**Homo sapiens RRP1 – Ribosomal RNA processing protein 1 homolog A [P56182] (entries 1 to 258 of 776)**

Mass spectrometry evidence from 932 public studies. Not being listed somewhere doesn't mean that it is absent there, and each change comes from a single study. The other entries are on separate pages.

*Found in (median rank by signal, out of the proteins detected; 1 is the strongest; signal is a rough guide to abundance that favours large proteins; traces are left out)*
- Flp-In T-REx 293 cells: no. 300 of 8300 (1 study)
- SK-MEL-2 cells: no. 490 of 6600 (1 study)
- lung adenocarcinoma cells: no. 520 of 7100 (2 studies, 440 to 590)
- OV231 cells: no. 580 of 7200 (1 study)
- tonsil: no. 540 of 5000 (1 study)
- 293T cells (Homo sapiens with Severe acute respiratory syndrome coronavirus 2): no. 680 of 7600 (1 study)
- HEK293T cells (Homo sapiens with Human immunodeficiency virus 1): no. 230 of 800 (1 study)
- PEO1 cells: no. 660 of 6300 (1 study)
- 1BR3-hTERT cells: no. 720 of 7400 (1 study)
- MD55A3 cells: no. 760 of 7700 (1 study)
- CHP-212 cells: no. 420 of 1900 (1 study)
- 1321N1 cells: no. 1100 of 11000 (1 study)
- MEL202 R625G-DEG cells: no. 910 of 7900 (1 study)
- MDA-MB-435 cells: no. 470 of 2000 (1 study)
- T2 cells: no. 730 of 4700 (1 study)
- VL-17A cells: no. 830 of 6100 (1 study)
- 451Lu cells: no. 680 of 4000 (1 study)
- SW1463 cells: no. 1000 of 8600 (1 study)
- HEK293T cells (Homo sapiens with Human immunodeficiency virus 2): no. 320 of 820 (1 study)
- PSN1 cells: no. 1100 of 8900 (1 study)
- SNU-C5 cells (Homo sapiens with Escherichia coli): no. 1100 of 9100 (1 study)
- KCNR cells: no. 1100 of 8700 (1 study)
- HD-MB03 cells: no. 810 of 4300 (2 studies, 670 to 960)
- SF188 cells: no. 650 of 2800 (1 study)
- SNU-C5 cells: no. 1100 of 8000 (1 study)
- cultured cancer cells: no. 1100 of 8300 (1 study)
- MCF7 and T47D cells: no. 1100 of 7400 (1 study)
- OCI-Ly1 cells: no. 1100 of 7900 (1 study)
- T-REx-293 cells: no. 1100 of 7100 (2 studies, 830 to 1400)
- HMC3 cells: no. 1200 of 8100 (2 studies, 1100 to 1300)
- Flp-In 293 cells: no. 1200 of 7700 (1 study)
- OVCAR-3 cells: no. 1200 of 8700 (2 studies, 750 to 1700)
- naive pluripotent stem cells: no. 880 of 4300 (1 study)
- UT-7 cells: no. 1100 of 5900 (1 study)
- soleus muscle: no. 1000 of 5800 (1 study)
- pericytes (Homo sapiens with Severe acute respiratory syndrome coronavirus 2): no. 1100 of 6500 (1 study)
- HEK293 Flp-In cells: no. 1300 of 8400 (1 study)
- A431 cells: no. 1200 of 7900 (3 studies, 1000 to 1600)
- CHME3 cells: no. 870 of 3800 (1 study)
- proximal tubular epithelial cells: no. 1100 of 6400 (1 study)
- RKO cells: no. 1000 of 5200 (9 studies, middle half 940 to 1500)
- CD4+ T cells: no. 1200 of 7700 (3 studies, 770 to 2300)
- PLB-985 cells: no. 1100 of 5900 (1 study)
- pericytes (Homo sapiens with Human immunodeficiency virus 1 with Severe acute respiratory syndrome coronavirus 2): no. 1200 of 6500 (1 study)
- trophectoderm-like cells: no. 1300 of 8600 (1 study)
- SET-2 cells: no. 1100 of 5900 (1 study)
- MM6 cells: no. 1100 of 5900 (1 study)
- SU.86.86 cells: no. 1300 of 7900 (1 study)
- KYSE-270 cells: no. 1400 of 8300 (1 study)
- RCC4 cells: no. 1200 of 6300 (1 study)
- QBI-293 cells: no. 1300 of 7000 (1 study)
- U1 cells (Homo sapiens with Human immunodeficiency virus 1): no. 1200 of 6400 (1 study)
- Huh7 cells (Homo sapiens with MERS coronavirus): no. 1300 of 6900 (1 study)
- SK-MEL-147 cells: no. 1400 of 8000 (1 study)
- MAST109 cells: no. 1400 of 8700 (1 study)
- TIG-3 cells: no. 1300 of 6700 (1 study)
- LP-1 cells: no. 1400 of 8100 (1 study)
- Mast97 cells: no. 1500 of 8700 (1 study)
- colon cancer cells: no. 1200 of 6100 (1 study)
- OV81.2 cells: no. 1300 of 7200 (1 study)
- H441 cells: no. 1400 of 7600 (3 studies, 1300 to 1500)
- MIA PaCa-2 cells: no. 1200 of 6100 (9 studies, middle half 530 to 1600)
- KM12 cells: no. 1200 of 5500 (2 studies, 580 to 1800)
- BLM cells: no. 1400 of 7700 (1 study)
- LS180 cells: no. 1700 of 11000 (1 study)
- Mono-Mac-6 cells: no. 1200 of 6000 (1 study)
- mesenchymal stem cells: no. 1300 of 6900 (2 studies, 550 to 2100)
- iPSC-derived dopaminergic neurons: no. 1500 of 8800 (1 study)
- HL-60 cells: no. 1200 of 5400 (5 studies, 610 to 1900)
- MEG-01 cells: no. 1400 of 7300 (2 studies, 1100 to 1600)
- embryoid bodies: no. 1400 of 7200 (1 study)
- A549-ACE2 cells: no. 1200 of 5700 (3 studies, 1100 to 3000)
- SK-MEL-28 cells: no. 1400 of 7000 (2 studies, 1300 to 1400)
- HEL92.1.7 cells: no. 1200 of 5800 (1 study)
- OCI-AML2 cells: no. 1200 of 5200 (2 studies, 870 to 1500)
- HEK293 cells: no. 1300 of 6000 (44 studies, middle half 950 to 1900)
- H460 cells: no. 1100 of 4800 (2 studies, 1100 to 1200)
- GP2d cells: no. 1300 of 6200 (1 study)
- pluripotent stem cells: no. 1200 of 5600 (1 study)
- U937 cells: no. 1200 of 5400 (6 studies, 470 to 1500)
- fibroblasts (Homo sapiens with Human betaherpesvirus 5): no. 1400 of 6900 (1 study)
- JJN-3 cells: no. 1500 of 8400 (1 study)
- A549-ACE2 cells (Homo sapiens with Severe acute respiratory syndrome coronavirus 2): no. 1300 of 5700 (3 studies, 1000 to 3200)
- ME-1 cells: no. 1300 of 5800 (1 study)
- NCI-H23 cells: no. 1200 of 5400 (2 studies, 710 to 1800)
- KBM-7 cells: no. 1500 of 7500 (1 study)
- osteosarcoma cells: no. 1400 of 7100 (1 study)
- KG-1 cells: no. 1300 of 6000 (1 study)
- N/TERT-1 keratinocytes: no. 1400 of 6900 (1 study)
- iPSC-derived cardioids: no. 1200 of 4600 (1 study)
- HAP1 cells: no. 1400 of 7000 (12 studies, middle half 1200 to 1700)
- JeKo-1 cells: no. 1300 of 5500 (1 study)
- SIG-M5 cells: no. 1300 of 5800 (1 study)
- 293T cells: no. 1300 of 5400 (2 studies, 680 to 1900)
- OMM2.3 cells: no. 1000 of 3300 (1 study)
- NALM-6 cells: no. 1600 of 8100 (1 study)
- OE33 cells: no. 1300 of 5500 (1 study)
- SK-N-BE(2) cells (Homo sapiens with Human alphaherpesvirus 3): no. 1300 of 5600 (1 study)
- SCC13 cells: no. 1200 of 4400 (1 study)
- pancreatic cancer cells: no. 1400 of 6300 (3 studies, 550 to 1400)
- LS174T cells: no. 1200 of 4700 (2 studies, 670 to 1800)
- HaCaT cells (Homo sapiens with Human alphaherpesvirus 1): no. 1400 of 5800 (1 study)
- NB4 cells: no. 1400 of 6000 (1 study)
- gastric cancer cell lines: no. 1600 of 7500 (1 study)
- AML cells: no. 1400 of 5800 (4 studies, 990 to 3200)
- induced pluripotent stem cells: no. 1500 of 7300 (17 studies, middle half 1500 to 2000)
- iPSC-derived cardiac cells: no. 1500 of 6800 (1 study)
- HEK293T cells: no. 1300 of 5400 (43 studies, middle half 980 to 1800)
- SKM-1 cells: no. 1400 of 6000 (1 study)
- cholangiocytes: no. 1600 of 7500 (1 study)
- HEL cells: no. 1400 of 5500 (1 study)
- Caco-2 cells: no. 1400 of 6000 (4 studies, 680 to 2600)
- NCI-H929 cells: no. 1700 of 8500 (1 study)
- LM3 cells: no. 1400 of 5300 (1 study)
- OCI-AML5 cells: no. 1400 of 5900 (1 study)
- SEM cells: no. 1700 of 8100 (1 study)
- UM-UC-3 cells: no. 1400 of 5200 (1 study)
- RD cells (Homo sapiens with Enterovirus A71): no. 970 of 2600 (1 study)
- HCT116 cells: no. 1400 of 5100 (34 studies, middle half 1100 to 1600)
- A549 cells (Homo sapiens with Human adenovirus C serotype 5): no. 1400 of 5600 (1 study)
- Huh7 cells: no. 1700 of 7400 (9 studies, middle half 1500 to 1800)
- RS4;11 cells: no. 1500 of 5800 (1 study)
- OPM-2 cells: no. 1800 of 8100 (1 study)
- SW480 cells: no. 1600 of 6700 (8 studies, middle half 1300 to 1700)
- K562 cells: no. 1500 of 5900 (23 studies, middle half 1200 to 1800)
- MM.1S cells: no. 1500 of 5600 (8 studies, middle half 1100 to 1800)
- Calu-3 cells: no. 1700 of 7400 (2 studies, 1000 to 2400)
- glioblastoma cells: no. 1700 of 7200 (3 studies, 1500 to 4600)
- T-ALL cells: no. 1700 of 7500 (1 study)
- Kasumi-1 cells: no. 1300 of 4500 (3 studies, 1000 to 2200)
- pericytes: no. 1600 of 6500 (1 study)
- A549 cells (Homo sapiens with Simian adenovirus Y25 with Severe acute respiratory syndrome coronavirus 2): no. 1600 of 6400 (1 study)
- BE(2)-C cells: no. 1500 of 5400 (2 studies, 900 to 2000)
- Huh7 cells (Homo sapiens with Severe acute respiratory syndrome coronavirus 2): no. 1500 of 5900 (2 studies, 1000 to 2000)
- SD-1 cells: no. 1500 of 5700 (1 study)
- Jurkat cells: no. 1600 of 6300 (16 studies, middle half 1500 to 2100)
- mobilized peripheral blood CD34+ cells: no. 1800 of 8300 (1 study)
- NCI-H1568 cells: no. 1700 of 7200 (1 study)
- neural progenitor cells: no. 1700 of 7300 (3 studies, 870 to 3100)
- U-87 MG cells: no. 1400 of 5200 (4 studies, 1000 to 1900)
- valve interstitial cells: no. 1800 of 7600 (1 study)
- imBMEP-A cells: no. 1200 of 3500 (1 study)
- PL-21 cells: no. 1500 of 5700 (1 study)
- KG-1a cells: no. 1600 of 6000 (1 study)
- ES-2 cells: no. 1400 of 4800 (1 study)
- SaOS-2 cells: no. 1500 of 5400 (2 studies, 960 to 2000)
- leukemic stem/progenitor cells: no. 1800 of 7800 (1 study)
- prostate tumor orthograft (Homo sapiens with Mus musculus): no. 1100 of 3000 (1 study)
- BT-20 cells: no. 1800 of 8100 (1 study)
- cervical squamous cell carcinoma cells: no. 1600 of 6300 (1 study)
- liver sinusoidal endothelial cells: no. 1700 of 6800 (1 study)
- urothelial cells (Homo sapiens with BK polyomavirus): no. 1800 of 7500 (1 study)
- TEX cells: no. 1700 of 6800 (1 study)
- A549 cells (Homo sapiens with Influenza A virus): no. 1700 of 7100 (4 studies, 900 to 2800)
- DU145 cells: no. 1600 of 6200 (2 studies, 1500 to 1800)
- 22Rv1 cells: no. 1500 of 5100 (8 studies, middle half 870 to 2100)
- KM12L4a cells: no. 1600 of 5600 (1 study)
- BPH1 cells: no. 830 of 1600 (1 study)
- CuFi-5 cells: no. 1300 of 3700 (1 study)
- tumor pericytes: no. 1600 of 5600 (1 study)
- D283 Med cells: no. 2000 of 9600 (1 study)
- urothelial cells: no. 1800 of 7500 (1 study)
- RMG-1 cells: no. 1100 of 2500 (1 study)
- NIH:OVCAR-3 cells: no. 1500 of 4900 (1 study)
- hematopoietic stem cells: no. 1200 of 3500 (1 study)
- embryonic stem cells: no. 1800 of 7100 (6 studies, 680 to 2600)
- mammary xenograft tumor (Homo sapiens with Mus musculus): no. 1900 of 8100 (1 study)
- VCaP cells: no. 1700 of 6300 (2 studies, 1600 to 1700)
- prostate cancer cells: no. 1900 of 8400 (2 studies, 1800 to 2100)
- A549 cells: no. 1700 of 6400 (25 studies, middle half 1400 to 2200)
- RPMI-8226 cells: no. 1700 of 6200 (2 studies, 1200 to 2100)
- A-498 cells: no. 1600 of 5300 (2 studies, 1400 to 1700)
- ML-2 cells: no. 1600 of 5800 (1 study)
- BT-549 cells: no. 1800 of 7000 (3 studies, 840 to 2800)
- LM2 cells: no. 1800 of 7400 (1 study)
- MFM223 and MDA-MB-231 cells: no. 1800 of 6900 (1 study)
- giant cell tumor of bone cells: no. 1800 of 7000 (1 study)
- glioma stem cells: no. 2000 of 8500 (2 studies, 1800 to 2200)
- Caco-2 cells (Homo sapiens with Severe acute respiratory syndrome coronavirus 2): no. 1500 of 5100 (4 studies, 1300 to 2700)
- A673 cells: no. 1700 of 5900 (2 studies, 1600 to 1700)
- bone marrow mesenchymal stem cells: no. 1800 of 7100 (1 study)
- cancer cell lines: no. 1800 of 6900 (2 studies, 1700 to 1900)
- 143B cells: no. 1500 of 4500 (1 study)
- EA.hy926 cells: no. 1900 of 7900 (2 studies, 1800 to 2100)
- A2780 cells: no. 1900 of 7300 (3 studies, 460 to 2400)
- HaCaT cells: no. 1700 of 5800 (5 studies, 1400 to 2600)
- RC-K8 cells: no. 2000 of 7800 (1 study)
- CD4+ CAR-T cells: no. 1600 of 5100 (1 study)
- MCF10A cells: no. 1700 of 5600 (9 studies, middle half 1500 to 2100)
- EOL-1 cells: no. 1700 of 5900 (1 study)
- MCF-7 cells: no. 1600 of 5000 (27 studies, middle half 1200 to 2100)
- SH-SY5Y cells: no. 1900 of 7500 (12 studies, middle half 1700 to 2300)
- dermal microvascular endothelial cells: no. 1800 of 6700 (2 studies, 1700 to 2000)
- Hs 578T cells: no. 1700 of 5600 (2 studies, 1100 to 2200)
- IGROV1 cells: no. 1600 of 5200 (1 study)
- MOLM-13 cells: no. 1700 of 5800 (3 studies, 1500 to 1800)
- U2OS cells: no. 1800 of 6400 (15 studies, middle half 1500 to 3000)
- lymphoma cell lines: no. 2200 of 9100 (1 study)
- HUVEC-CS cells: no. 1700 of 5900 (1 study)
- JHOC-5 cells: no. 1900 of 6900 (2 studies, 1600 to 2100)
- HepAD38 cells: no. 1500 of 4400 (1 study)
- tumor: no. 1800 of 6200 (1 study)
- MelJuSo cells: no. 1600 of 5000 (2 studies, 1500 to 1700)
- A375R cells: no. 1700 of 5600 (1 study)
- iPSC-derived astrocytes: no. 1900 of 6800 (4 studies, 1400 to 2700)
- SW480 and SW620 cells: no. 1400 of 3700 (1 study)
- LS1034 cells: no. 2000 of 7900 (1 study)
- RD cells: no. 2000 of 7700 (2 studies, 1500 to 2500)
- T24 cells: no. 1800 of 5700 (3 studies, 1700 to 2500)
- ACH-3P cells: no. 1200 of 2600 (1 study)
- HMy2.C1R cells: no. 2000 of 7700 (1 study)
- CD34+ hematopoietic stem/progenitor cells: no. 1900 of 7000 (1 study)
- AML blasts: no. 1800 of 5800 (2 studies, 1100 to 2400)
- ovarian clear cell carcinoma cells: no. 1800 of 6100 (1 study)
- RH36 cells: no. 1500 of 4300 (1 study)
- H1299 cells: no. 2000 of 7300 (3 studies, 690 to 4200)
- LNCaP-abl cells: no. 1000 of 1900 (1 study)
- SKOV3-IP1 cells: no. 1900 of 6300 (1 study)
- patient-derived tumoroids: no. 1900 of 6600 (1 study)
- OMM2.5 cells: no. 1400 of 3400 (1 study)
- jejunal enteroids: no. 1900 of 6700 (1 study)
- AC16 cells (Homo sapiens with Severe acute respiratory syndrome coronavirus 2): no. 1600 of 4400 (1 study)
- brain endothelial cells: no. 2200 of 8500 (1 study)
- SW620 cells: no. 2000 of 6700 (4 studies, 1900 to 2200)
- stem cell-derived cerebral organoids: no. 1800 of 5600 (1 study)
- MUTZ-3 cells: no. 1600 of 4200 (1 study)
- KMS-34 cells: no. 1700 of 4700 (1 study)
- EGI-1 cells: no. 1900 of 5800 (1 study)
- Hep3B2.1-7 cells: no. 2000 of 6600 (1 study)
- KM12C cells: no. 2000 of 6800 (1 study)
- heart: no. 1100 of 2000 (1 study)
- HFFF-TERT fibroblasts (Homo sapiens with Human betaherpesvirus 5): no. 2100 of 7000 (2 studies, 1300 to 2800)
- SNU-423 cells: no. 2000 of 6600 (1 study)
- HFFF-TERT fibroblasts (Homo sapiens with Vaccinia virus): no. 2100 of 6900 (2 studies, 1800 to 2300)
- HPAC cells: no. 1900 of 6100 (1 study)
- MDA-MB-468 cells: no. 1900 of 6200 (4 studies, 1500 to 3000)
- LPS141 cells: no. 2000 of 6600 (1 study)
- HFFF-TERT fibroblasts: no. 2000 of 6900 (2 studies, 1800 to 2300)
- renal proximal tubular epithelial cells: no. 2100 of 7500 (1 study)
- A549-hACE2 cells (Homo sapiens with Severe acute respiratory syndrome coronavirus 2): no. 2000 of 6700 (1 study)
- THP-1 cells: no. 1800 of 5000 (16 studies, middle half 1500 to 1900)
- OCI cells: no. 1300 of 2900 (1 study)
- Merkel cell carcinoma xenograft tumor (Homo sapiens with Mus musculus): no. 2600 of 11000 (1 study)
- SK-BR-3 cells: no. 1900 of 5700 (2 studies, 800 to 3000)
- breast: no. 1900 of 5900 (1 study)
- CD8+ CAR-T cells: no. 2000 of 6400 (1 study)
- HT-29 cells: no. 2100 of 7100 (6 studies, 1000 to 2600)
- LNCaP cells: no. 2000 of 6100 (6 studies, 1100 to 2700)
- AsPC-1 cells: no. 2100 of 6700 (1 study)
- HPNE cells: no. 1800 of 4900 (1 study)
- HUVEC: no. 2000 of 6500 (5 studies, 1400 to 3000)
- SK-N-SH cells (Homo sapiens with Severe acute respiratory syndrome coronavirus 2): no. 1700 of 4600 (1 study)
- MOLT-4 cells: no. 1900 of 5600 (2 studies, 1600 to 2200)
- NCI-H1975 cells: no. 1900 of 5500 (2 studies, 1700 to 2100)
- AMO-1 cells: no. 1600 of 3900 (2 studies, 660 to 2500)
- HepG2 cells: no. 2000 of 6200 (19 studies, middle half 1500 to 2400)
- fibroblasts: no. 2200 of 7300 (3 studies, 950 to 2900)
- kidney endothelial cells: no. 2400 of 8500 (1 study)